# Homo sapiens RNA-binding motif, single-stranded-interacting protein 3 (RBMS3)

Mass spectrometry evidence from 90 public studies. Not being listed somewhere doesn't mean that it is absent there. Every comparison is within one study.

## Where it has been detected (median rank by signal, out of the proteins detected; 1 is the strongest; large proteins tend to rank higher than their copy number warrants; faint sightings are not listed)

- kidney organoids  no. 1200 of 3500 (1 study)
- aortic smooth muscle cells  no. 1500 of 5300 (1 study)
- skin fibroblasts  no. 1900 of 7300 (2 studies, 1600 to 2300)
- placental villi  no. 1400 of 3200 (1 study)
- IMR-90 cells  no. 2500 of 8500 (1 study)
- SK-N-BE(2) cells  no. 2600 of 7600 (1 study)
- A2780 cells  no. 2600 of 7600 (2 studies)
- iPSC-derived cardiomyocytes  no. 3300 of 11000 (1 study)
- tumor  no. 2500 of 6200 (1 study)
- spleen  no. 1800 of 3200 (1 study)
- aortic endothelial cells  no. 3000 of 8600 (1 study)
- hTERT RPE-1 cells  no. 2900 of 7800 (2 studies, 1800 to 4000)
- Hs 578T cells  no. 2500 of 5600 (2 studies, 2300 to 2700)
- placental villi (Homo sapiens with Zika virus)  no. 1900 of 3200 (1 study)
- SNU-387 cells  no. 2700 of 6300 (2 studies, 2500 to 3000)
- iPSC-derived endothelial cells  no. 2900 of 6700 (1 study)
- cancer cell lines  no. 3000 of 7300 (1 study)
- thoracic aorta  no. 2900 of 6800 (1 study)
- ARPE-19 cells  no. 3300 of 8300 (1 study)
- HFFF-TERT fibroblasts (Homo sapiens with Human betaherpesvirus 5)  no. 3000 of 7000 (2 studies, 2700 to 3300)
- fibroblasts  no. 3200 of 6800 (3 studies, 2000 to 4000)
- renal proximal tubular epithelial cells  no. 3400 of 7500 (1 study)
- HFFF-TERT fibroblasts (Homo sapiens with Vaccinia virus)  no. 3300 of 6900 (2 studies, 3100 to 3500)
- renal proximal tubular epithelial cells (Homo sapiens with BK polyomavirus)  no. 3400 of 7500 (1 study)
- SH-SY5Y cells  no. 3400 of 7500 (9 studies, middle half 2700 to 4200)
- HFFF-TERT fibroblasts  no. 3300 of 6900 (2 studies, 3200 to 3400)
- SUM159PT cells  no. 3200 of 6400 (1 study)
- fibroblasts (Homo sapiens with Human betaherpesvirus 5)  no. 3500 of 6900 (1 study)
- HUVEC  no. 3600 of 7300 (2 studies, 3000 to 4100)
- HFFF-TERT fibroblasts (Homo sapiens with human cytomegalovirus)  no. 3200 of 5800 (1 study)
- fibroblasts (Homo sapiens with human cytomegalovirus)  no. 3500 of 6600 (1 study)
- liver endothelial cells  no. 4000 of 8400 (1 study)
- blood outgrowth endothelial cells  no. 4000 of 8300 (1 study)
- RCC4 cells  no. 3600 of 6300 (1 study)
- MDA-MB-231 cells  no. 3600 of 6400 (5 studies, 1400 to 5800)
- BT-549 cells  no. 4100 of 7500 (1 study)
- NB1 cells  no. 4300 of 8300 (2 studies, 4200 to 4400)
- urothelial cells (Homo sapiens with BK polyomavirus)  no. 4100 of 7500 (1 study)
- urothelial cells  no. 4100 of 7500 (1 study)
- fibroblasts (Homo sapiens with Murine respirovirus)  no. 4100 of 7300 (1 study)
- endothelial colony forming cells  no. 4300 of 8300 (1 study)
- lung endothelial cells  no. 4500 of 8500 (1 study)
- cardiac endothelial cells  no. 4500 of 8400 (1 study)
- dermal fibroblasts  no. 3800 of 6200 (2 studies, 3600 to 4100)
- cholangiocytes  no. 4200 of 7500 (1 study)
- hepatic stellate cells  no. 4000 of 6400 (1 study)
- cerebral organoids  no. 4000 of 6500 (2 studies)
- mesangial cells  no. 4100 of 6800 (1 study)
- dermal microvascular endothelial cells  no. 4000 of 6500 (1 study)
- bone marrow mesenchymal stromal cells  no. 3900 of 5800 (1 study)
- NCI-H2030 cells  no. 4100 of 6200 (1 study)
- kidney endothelial cells  no. 4900 of 8500 (1 study)
- synovial fibroblasts  no. 4100 of 6000 (1 study)
- BLM cells  no. 4700 of 7700 (1 study)
- brain endothelial cells  no. 4900 of 8500 (1 study)
- THP-1 macrophages  no. 4600 of 7100 (1 study)
- mesenchymal stem cells  no. 4700 of 7500 (1 study)
- skin tumor  no. 4400 of 6500 (1 study)
- THP-1 macrophages (Homo sapiens with Vaccinia virus)  no. 4700 of 7200 (1 study)
- LPS141 cells  no. 4500 of 6600 (1 study)
- foreskin fibroblasts  no. 5300 of 8800 (1 study)
- mammary xenograft tumor (Homo sapiens with Mus musculus)  no. 5400 of 8100 (1 study)
- kidney tubular epithelial cells  no. 6000 of 9200 (1 study)
- Merkel cell carcinoma xenograft tumor (Homo sapiens with Mus musculus)  no. 6500 of 11000 (1 study)
- lentoid bodies  no. 5900 of 8700 (1 study)
- PC-3 cells  no. 6200 of 9000 (1 study)

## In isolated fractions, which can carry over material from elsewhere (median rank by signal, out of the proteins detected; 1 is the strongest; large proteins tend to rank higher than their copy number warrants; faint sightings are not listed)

- glioblastoma cells, mitochondria-associated membranes  no. 1600 of 7500 (1 study)

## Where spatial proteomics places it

- nucleus (UniProt gives cytoplasm)  U2OS cells

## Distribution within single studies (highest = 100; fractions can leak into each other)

- autonomic ganglia cancer cell lines 100, thyroid cancer cells 95, pleura cancer cell lines 88, central nervous system cancer cell lines 43, down to prostate cancer cell lines 6
- MDA-MB-157 cells 100, HCC1143 cells 38, HCC38 cells 35, SUM149PT cells 18, down to BT-20 cells 13
- MDA-MB-231 cells 100, BT-549 cells 50, HCC1937 cells 20, HCC1599 cells 13, down to HCC2157 cells 6
- G-361 cells 100, RPMI-7951 cells 95, A375 cells 95, SK-MEL-3 cells 71, down to SK-MEL-1 cells 45
- iPSC-derived endothelial cells 100, HUVEC 77
- SNU-387 cells 100, HLE cells 10, SNU-182 cells 5
- SNU-387 cells 100, HLE cells 11, SNU-182 cells 5

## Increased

- gefitinib (48 h) vs untreated, both with control siRNA, in human A431 epidermoid carcinoma cells: 1.7× (n=3)
- day 60 vs day 5 of maturation, cTnC D65A mutant, in human iPSC-derived cardiomyocytes: quantified only in D65A day 60 flat (n=3)
- iPSC-derived endothelial cells (day 21) vs undifferentiated iPSCs, in human iPSC-derived endothelial cells vs human induced pluripotent stem cells: quantified only in iEC (n=3)
- day 17 of differentiation vs day 0, in human induced pluripotent stem cells differentiated into keratinocytes in culture: quantified only in Day 17 (n=5)
- day 7 of neuronal differentiation vs undifferentiated iPSCs, in human KOLF2.1J iPSCs differentiated into neurons in culture: 4.7× (n=5)
- day 10 of neuronal differentiation vs undifferentiated iPSCs, in human KOLF2.1J iPSCs differentiated into neurons in culture: 10× (n=5)
- day 14 of neuronal differentiation vs undifferentiated iPSCs, in human KOLF2.1J iPSCs differentiated into neurons in culture: 10× (n=5)
- day 21 of neuronal differentiation vs undifferentiated iPSCs, in human KOLF2.1J iPSCs differentiated into neurons in culture: 8.7× (n=5)
- day 28 of neuronal differentiation vs undifferentiated iPSCs, in human KOLF2.1J iPSCs differentiated into neurons in culture: 5.3× (n=5)
- chronic BRAF-inhibitor resistant vs parental, both DMSO-treated, in human K029A melanoma cells: 1.5× (n=3)

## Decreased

- Torin plus ATR inhibitor vs Torin alone, in cultured human cells (FamC set): 1.3× (n=4)
- Torin plus CK2 inhibitor vs Torin alone, in cultured human cells (FamB set): 1.4× (n=4)
- Torin plus ATR inhibitor vs Torin alone, in cultured human cells (FamB set): 1.7× (n=4)
- gefitinib-resistant HCC827/GR vs parental HCC827, in human HCC827 lung adenocarcinoma cells: 1.8× (n=3)
- palbociclib alone (enlarged) vs palbociclib plus Torin1 for 6 days, in human RPE1 cells arrested in G1 with palbociclib: 1.4× (n=3)
- enlarged cells vs contact-inhibited cells, both in palbociclib for 6 days, in human RPE1 cells arrested in G1 with palbociclib: 1.4× (n=3)
- differentiated vs undifferentiated, wild type, in human SH-SY5Y neuroblastoma cells: 1.9× (n=3)
- retinoic acid in 3% FBS for 6 days vs undifferentiated, in human SH-SY5Y neuroblastoma cells: 2× (n=3)
- VZV infection (48 h) vs uninfected, in human SK-N-BE2 neuroblastoma cells: 1.8× (n=12)
- temozolomide for 6 days vs untreated, in human U251 glioblastoma cells under continuous temozolomide treatment: 1.6× (n=5)
- temozolomide for 13 days vs untreated, in human U251 glioblastoma cells under continuous temozolomide treatment: 2.1× (n=5)

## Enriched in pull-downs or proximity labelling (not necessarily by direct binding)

- RNA1.2 sense probe vs antisense probe, in lncRNA RAP-MS pull-downs from human foreskin fibroblasts lytically infected with HCMV Toledo: quantified only in RNA1.2 sense (n=2)
- RNA4.9 sense probe vs antisense probe, in lncRNA RAP-MS pull-downs from human foreskin fibroblasts lytically infected with HCMV Toledo: quantified only in RNA4.9 sense (n=2)
- G3BP1-APEX vs NES-APEX pull-down, both with DMSO and arsenate stress, in streptavidin pull-downs of APEX-biotinylated proteins from tetracycline-induced human U2OS cells under sodium arsenate stress: 5.2× (n=3)
- G3BP1-APEX vs NES-APEX pull-down, both with QUMA-1 and arsenate stress, in streptavidin pull-downs of APEX-biotinylated proteins from tetracycline-induced human U2OS cells under sodium arsenate stress: 3.9× (n=4)
- MX2-TurboID fusion vs TurboID released from MX2 (T2A control), no interferon, in streptavidin pull-downs of biotinylated proteins from human U87-MG cells expressing doxycycline-induced MX2 constructs with TurboID: quantified only in MX2 -IFN (n=4)
- MX2-TurboID fusion vs TurboID released from MX2 (T2A control), both infected with HSV-1, in streptavidin pull-downs of biotinylated proteins from human U87-MG cells expressing doxycycline-induced MX2 constructs with TurboID: quantified only in MX2 HSV-1 (n=4)

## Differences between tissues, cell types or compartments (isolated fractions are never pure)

- cultured fibroblasts vs cultured keratinocytes, in Homo sapiens: quantified only in fibroblasts (n=5)
- HUVECs vs iPSCs, in Homo sapiens: quantified only in HUVEC (n=3)

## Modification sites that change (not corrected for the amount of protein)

- S39 phosphorylation (Q6XE24): 10% serum (10 min) vs untreated, in human ML-1 cells: 68× lower (n=4)
- S39 phosphorylation (Q6XE24): 2 µM rosiglitazone vs solvent control, in differentiated human SGBS adipocytes at day 12: 13× lower (n=4)